== CD180 antigen (Cd180), Mus musculus ==

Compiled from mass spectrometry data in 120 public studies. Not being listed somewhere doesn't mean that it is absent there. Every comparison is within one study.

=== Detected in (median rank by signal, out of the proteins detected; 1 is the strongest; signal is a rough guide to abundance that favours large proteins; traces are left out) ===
• cultured microglia — no. 280 of 7000 (1 study)
• immortalized macrophages — no. 380 of 4900 (1 study)
• preosteoclasts — no. 410 of 5600 (1 study)
• marginal zone B cells — no. 430 of 4900 (1 study)
• splenic marginal zone B cells — no. 430 of 4900 (1 study)
• bone marrow-derived macrophages — no. 450 of 4300 (12 studies, middle half 390 to 1000)
• MutuDC cells — no. 610 of 6400 (1 study)
• spleen B cells — no. 630 of 5900 (2 studies, 470 to 780)
• dendritic cells — no. 200 of 560 (1 study)
• peritoneal macrophages — no. 760 of 6800 (1 study)
• B cells — no. 740 of 6000 (3 studies, 420 to 790)
• microglia — no. 720 of 5600 (10 studies, middle half 410 to 1100)
• splenic red pulp macrophages — no. 800 of 6400 (1 study)
• dorsal root ganglion macrophages — no. 480 of 1900 (1 study)
• activated B cells — no. 1100 of 7800 (2 studies, 490 to 1700)
• spinal cord macrophages — no. 1100 of 8400 (1 study)
• liver-recruited macrophages — no. 900 of 4600 (1 study)
• peritoneal exudate cells — no. 1100 of 4700 (1 study)
• gonadal white adipocytes — no. 1600 of 7600 (1 study)
• AML cells — no. 1500 of 5600 (1 study)
• spleen — no. 1600 of 6300 (12 studies, middle half 1400 to 2500)
• bone marrow-derived dendritic cells (Mus musculus with Murine coronavirus) — no. 1100 of 2600 (1 study)
• Hoxb8-derived macrophages — no. 1600 of 5100 (2 studies, 830 to 2400)
• immortalized bone marrow-derived macrophages — no. 1600 of 4800 (2 studies, 1300 to 1800)
• macrophages — no. 1800 of 5500 (2 studies, 1700 to 1800)
• cortical GFP-negative cells — no. 1500 of 3900 (2 studies, 1400 to 1600)
• bone marrow-derived dendritic cells — no. 1400 of 2900 (2 studies, 1100 to 1800)
• hippocampal slice culture — no. 1200 of 1800 (1 study)
• BV-2 cells — no. 2200 of 6200 (3 studies, 1700 to 2800)
• RAW264.7 cells — no. 2000 of 5100 (4 studies, 700 to 2300)
• RAW264.7 cells (Mus musculus with Streptococcus suis) — no. 1500 of 2800 (1 study)
• bone marrow — no. 2300 of 5700 (2 studies, 1400 to 3100)
• lung tumor — no. 2300 of 5500 (1 study)
• visceral adipose tissue — no. 3000 of 8700 (1 study)
• J774A.1 cells — no. 2800 of 5900 (1 study)
• peritoneal mast cells — no. 2500 of 4700 (1 study)
• bone marrow monocytes — no. 2400 of 4100 (1 study)
• blood myeloid cells — no. 3000 of 6000 (1 study)
• cortex — no. 3200 of 6700 (1 study)
• CD4+ T cells — no. 3300 of 7100 (2 studies, 2200 to 4400)
• osteoclasts — no. 2300 of 3500 (1 study)
• femur — no. 3100 of 6200 (1 study)
• brain endothelial cells — no. 3000 of 5500 (1 study)
• forearm bone — no. 3200 of 6400 (1 study)
• pelvis — no. 3200 of 6100 (1 study)
• calvaria — no. 2800 of 4600 (1 study)
• colon — no. 3200 of 5300 (2 studies, 1800 to 4500)
• subcutaneous white adipose tissue — no. 3900 of 6900 (2 studies, 3400 to 4400)
• bone marrow inflammatory monocytes — no. 3800 of 6700 (1 study)
• IMG microglial cells — no. 4200 of 7700 (2 studies, 3900 to 4500)
• lung — no. 3900 of 6500 (2 studies, 3700 to 4000)
• cerebral cortex — no. 4100 of 6800 (1 study)
• subcutaneous adipose tissue — no. 4700 of 8700 (1 study)
• liver — no. 4500 of 7800 (5 studies, 1600 to 5500)
• forebrain — no. 4700 of 7600 (1 study)
• blood progenitor cells — no. 5000 of 8300 (1 study)
• hematopoietic progenitor cells — no. 4500 of 6600 (1 study)
• brown adipose tissue — no. 5000 of 7900 (1 study)

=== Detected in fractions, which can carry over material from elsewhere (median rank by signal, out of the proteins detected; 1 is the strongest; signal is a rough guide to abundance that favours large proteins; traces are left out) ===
• bone marrow-derived macrophages, phagosomes — no. 100 of 2100 (1 study)
• splenic dendritic cells, plasma membrane — no. 95 of 1400 (1 study)
• M1 myeloid leukemia cells, cell surface — no. 95 of 800 (1 study)
• splenic dendritic cells, intracellular compartment — no. 170 of 1500 (1 study)
• spleen, integral membranes — no. 220 of 2200 (1 study)
• RAW264.7 cells, exosomes — no. 190 of 790 (1 study)
• bone marrow, membranes — no. 770 of 8500 (1 study)
• J774 macrophages, light membranes — no. 510 of 3100 (1 study)
• gonadal white adipocytes, culture medium — no. 1100 of 6900 (1 study)
• RAW264.7 cells, phagosomes — no. 820 of 2800 (1 study)
• cerebral cortex, synaptosomes — no. 2100 of 8100 (1 study)
• hippocampus, synaptosomes — no. 2200 of 8100 (1 study)

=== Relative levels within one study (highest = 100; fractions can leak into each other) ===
• spleen 100
• cultured microglia 100, microglia 23, BV-2 cells 4

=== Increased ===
• Compound 27 Elovl1 inhibitor (5 days) vs vehicle — cytoplasmic fraction of bone marrow cells from INR leukemic mice co-cultured with bone marrow endothelial cells — 2.9-fold (n=3)
• Compound 27 Elovl1 inhibitor (7 days) vs vehicle — membrane fraction of bone marrow cells from INR leukemic mice co-cultured with bone marrow endothelial cells — 2.7-fold (n=3)
• M1 polarisation vs M0, wild-type macrophages — conditioned medium (secretome) of cultured wild-type mouse bone marrow-derived macrophages — 1.6-fold (n=4)
• treated vs untreated — distal colon of mice — 2.7-fold (n=8)
• spared nerve injury vs sham, 10 days after surgery — L3-5 dorsal root ganglia of 12-week-old female mice — 1.5-fold (n=6)
• spared nerve injury vs sham, 14 days after surgery — L3-5 dorsal root ganglia of 4-week-old female mice — 1.6-fold (n=5)
• heterozygous Chchd10 mutant knock-in vs wild type — heart tissue of mice — 1.6-fold (n=4)
• Tg-SwDI vs wild type, both placebo treated — hippocampus of female mice — 1.6-fold (n=4)
• liver-specific Uox knockout vs control — kidney of mice with hepatocyte-specific Uox deletion and control mice — 2.2-fold (n=6)
• Slc6a6 (TauT) knockout vs wild type — Lin-negative leukemia stem cells sorted from spleens of leukemic mice — 2.6-fold (n=5)
• CDAHFD vs regular chow — liver of mice — 2.2-fold (n=6)
• CCl4 vs olive oil control — liver of male C57BL/6 mice — 1.5-fold (n=3)
• hepatocyte-specific Atg7 knockout vs control — cytoplasmic fraction of livers from 3-month-old C57BL/6 mice — 5.1-fold
• fast food-mimicking diet vs low-fat diet, both at 22 °C for 24 weeks — liver of adult male mice — 2.9-fold (n=6)
• high-fat diet vs normal chow diet — liver of mice — 1.7-fold (n=8)
• bleomycin-induced fibrosis at day 28 vs healthy day 0 — lung tissue of mice — 3.2-fold (n=4)
• bleomycin vs saline, in Vcan heterozygous mice — lung tissue of mice — 4.3-fold (n=3)
• poly(I:C) (10 µg/ml, 24 h) vs untrained — macrophages differentiated in culture from mouse Hoxb8 progenitors with M-CSF — 1.6-fold (n=4)
• IgE and IL-33 vs untreated — cultured primary mouse mast cells — 1.6-fold (n=4)
• IL-4 and IL-33 vs untreated — cultured primary mouse mast cells — 1.7-fold (n=4)
• APP NL-G-F knock-in vs wild type, 6 months old — CD11b-positive microglia isolated from cerebrum of mice — 1.9-fold (n=3)
• APP NL-G-F knock-in vs wild type, 12 months old — CD11b-positive microglia isolated from cerebrum of mice — 1.9-fold (n=3)
• cerulein-induced acute pancreatitis vs sham — pancreas of mice — 2.1-fold (n=6)
• treated vs untreated — proximal colon of mice — 2.2-fold (n=8)
• IFN-γ activation vs resting — phagosomes isolated from RAW264.7 mouse macrophages — 6.9-fold (n=3)
• Mycobacterium abscessus infection vs uninfected — microvesicles isolated from culture medium of mouse RAW 264.7 macrophages — 1.7-fold (n=3)
• LPS (24 h) vs untreated — mouse RAW 264.7 macrophage cells — 2.2-fold (n=3)
• spared nerve injury vs sham surgery, 14 days after — sciatic nerve of 4-week-old male mice — 1.5-fold (n=6)
• 4 weeks vs 1 week of age — spleen of C57BL/6J mice — 3.1-fold (n=10)
• high-fat diet vs control diet — visceral white adipose tissue of adult male C57BL/6 mice — 4.1-fold (n=6)

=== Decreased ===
• activated vs naive — primary B cells from mouse lymph nodes — 2.7-fold (n=3)
• TLR9 ligand added vs none, in wild-type B cells stimulated with anti-IgM and anti-CD40 — splenic CD23+ B cells from mice, purified and stimulated in vitro — 1.9-fold (n=4)
• TLR9 ligand added vs none, in Rock1 knockout B cells stimulated with anti-IgM and anti-CD40 — splenic CD23+ B cells from mice, purified and stimulated in vitro — 1.8-fold (n=4)
• anti-CD40 + IL-4 (40 h) vs naive — B cells purified from lymph nodes of adult C57BL/6 mice — 3-fold (n=3)
• anti-IgM + anti-CD40 (40 h) vs naive — B cells purified from lymph nodes of adult C57BL/6 mice — 1.8-fold (n=3)
• anti-IgM + anti-CD40 + IL-4 (40 h) vs naive — B cells purified from lymph nodes of adult C57BL/6 mice — 2.5-fold (n=3)
• anti-IgM + IL-4 (40 h) vs naive — B cells purified from lymph nodes of adult C57BL/6 mice — 1.9-fold (n=3)
• PGN4.9 nanoadjuvant vs no nanoadjuvant, in IL-4-polarised macrophages — bone marrow-derived macrophages from C57BL/6 mice differentiated in culture with M-CSF — 1.9-fold (n=3)
• CCDC134 knockout vs control sgRen — Hoxb8-immortalized myeloid progenitors from C57BL/6 mice differentiated into macrophages in culture — 4.6-fold (n=4)
• Coxiella burnetii infection vs uninfected — extracellular vesicles from J774 mouse macrophage cultures — 2.6-fold
• Neisseria OMVs (50 µg/mL, 24 h) vs PBS — mouse macrophages in culture — 1.9-fold (n=3)
• monocytic MDSC vs TAM — purified monocytic myeloid-derived suppressor cells differentiated ex vivo from bone marrow of C57BL/6 mice vs ex vivo differentiated bone marrow-derived myeloid cells of C57BL/6 mice cultured in B16F0-MCSF conditioned medium — 10-fold (n=3)
• cold (5 °C) vs thermoneutral (30 °C), 3 weeks — subcutaneous white adipose tissue of male C57BL/6J mice — 2.1-fold (n=5)

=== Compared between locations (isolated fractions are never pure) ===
• GFP-positive interneurons vs GFP-negative cells, both from sham mice — Mus musculus — quantified only in Sham GFP- (n=6)
• GFP-positive interneurons vs GFP-negative cells, both sham — Mus musculus — quantified only in GFP- sham (n=6)
• pDC vs cDC1 — Mus musculus — 1.7-fold higher (n=4)
• pDC vs cDC2 — Mus musculus — 3.1-fold higher (n=4)
• thymus vs spleen — Mus musculus — quantified only in spleen (n=3)